# ADISSP (Adipose-secreted signaling protein), Sus scrofa [A0A287AJN3]

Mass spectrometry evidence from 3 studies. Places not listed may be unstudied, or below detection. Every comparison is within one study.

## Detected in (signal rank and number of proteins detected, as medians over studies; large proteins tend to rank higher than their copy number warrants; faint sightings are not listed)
* pituitary gland — #1800 of 6400 (1 study)
* caudate nucleus — #2300 of 5100 (1 study)
* pancreas — #3200 of 6000 (1 study)